DNA damage-regulated autophagy modulator protein 1 (Dram1) in Mus musculus

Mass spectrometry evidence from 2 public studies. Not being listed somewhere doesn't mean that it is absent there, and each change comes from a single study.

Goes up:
* bone marrow-derived macrophages differentiated in vitro with M-CSF from C57BL/6J mice | LPS (10 ng/ml, 24 h) vs untreated | 1.8× (n=4)

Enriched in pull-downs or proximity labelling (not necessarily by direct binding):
* anti-HA pull-downs from immortalized mouse embryonic fibroblasts | LysoTag lysosome IP vs mock IP, wild-type VPS35 | quantified only in WT lysosome IP (n=6)
* anti-HA pull-downs from immortalized mouse embryonic fibroblasts | LysoTag lysosome IP vs mock IP, VPS35 D620N | quantified only in D620N lysosome IP (n=6)